## SEPTIN7 (Septin-7), Bos taurus [Q6Q137]

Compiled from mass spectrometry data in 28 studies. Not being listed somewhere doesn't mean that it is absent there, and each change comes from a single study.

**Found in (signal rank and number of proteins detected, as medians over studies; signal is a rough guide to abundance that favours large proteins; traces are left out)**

cerebral cortex | rank 62 of 1200 (1 study)
anterior pituitary | rank 330 of 3800 (1 study)
peripheral blood lymphocytes | rank 260 of 1900 (1 study)
blastocyst | rank 300 of 2200 (2 studies, 250 to 340)
MDBK cells (Bos taurus with Caprine alphaherpesvirus 1) | rank 390 of 3100 (1 study)
myoblasts | rank 500 of 4800 (1 study)
submandibular gland | rank 410 of 3100 (1 study)
MDBK cells | rank 420 of 3100 (1 study)
kidney | rank 640 of 5200 (1 study)
rumen epithelium | rank 520 of 3000 (1 study)
arcuate nucleus | rank 640 of 4300 (1 study)
soft palate epithelial cells (Bos taurus with Foot-and-mouth disease virus) | rank 500 of 2400 (1 study)
testis | rank 730 of 4400 (1 study)
granulosa cells | rank 720 of 4100 (1 study)
blood serum | rank 240 of 400 (1 study)
milk somatic cells | rank 540 of 1500 (1 study)
sperm | rank 590 of 1700 (3 studies, 460 to 660)
corpus luteum | rank 620 of 1700 (1 study)
8-12 cell embryo | rank 650 of 1600 (1 study)
vitreous humor | rank 700 of 1200 (1 study)
cumulus cells | rank 1100 of 2100 (1 study)
4-6 cell embryo | rank 960 of 1600 (1 study)
embryo | rank 1100 of 1700 (1 study)

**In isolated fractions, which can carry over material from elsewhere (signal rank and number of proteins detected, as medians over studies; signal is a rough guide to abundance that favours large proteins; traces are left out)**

ovarian cortex, decellularized extracellular matrix | rank 81 of 1900 (1 study)
endometrium, decellularized extracellular matrix | rank 97 of 1900 (1 study)
oviduct, decellularized extracellular matrix | rank 130 of 2500 (1 study)
ovarian medulla, decellularized extracellular matrix | rank 130 of 2200 (1 study)
rod outer segments, membranes | rank 420 of 2900 (1 study)
uterine fluid, extracellular vesicles | rank 520 of 2100 (1 study)

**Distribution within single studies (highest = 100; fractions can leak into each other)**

blastocyst 100, 8-12 cell embryo 40, 4-6 cell embryo 22

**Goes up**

heat inactivation after EV depletion vs no heat inactivation — small extracellular vesicles isolated by ultracentrifugation from foetal bovine serum — 1.6× (n=3)
heat inactivation after EV depletion vs heat inactivation before EV depletion — small extracellular vesicles isolated by ultracentrifugation from foetal bovine serum — 1.5× (n=3)

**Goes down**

pregnancy month >7 vs month 1-2 — corpus luteum of German Fleckvieh dairy cows — 1.6× (n=8)

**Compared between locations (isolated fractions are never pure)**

outer cortex region 2 vs inner cortex — insoluble fraction of lens cortex fiber cells from bovine lenses — 2× higher (n=4)
ovarian cortex vs ovarian medulla — Bos taurus decellularized extracellular matrix — 1.6× higher (n=10)